# Macaca mulatta FBN1 (Fibrillin-1)

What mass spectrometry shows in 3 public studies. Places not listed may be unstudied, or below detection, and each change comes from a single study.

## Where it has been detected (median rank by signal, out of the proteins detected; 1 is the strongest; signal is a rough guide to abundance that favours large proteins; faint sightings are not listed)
• aqueous humor [#50 of 170 (1 study)]
• cerebrospinal fluid [#170 of 750 (1 study)]

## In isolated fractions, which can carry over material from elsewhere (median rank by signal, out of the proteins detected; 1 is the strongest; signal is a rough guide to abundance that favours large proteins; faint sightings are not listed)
• amniotic fluid, depleted of abundant proteins [#92 of 1300 (1 study)]

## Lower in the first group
• albumin-depleted amniotic fluid from pregnant rhesus macaques; gestation day 110 vs day 85: 1.9-fold (n=7)
• albumin-depleted amniotic fluid from pregnant rhesus macaques; gestation day 135 vs day 85: 2-fold (n=7)
• aqueous humor of rhesus macaques with porcine corneal xenografts; rejection ongoing vs surviving non-rejected graft: 7.8-fold (n=5)
• aqueous humor of rhesus macaques with porcine corneal xenografts; graft rejection vs surviving non-rejected graft: 5.9-fold (n=5)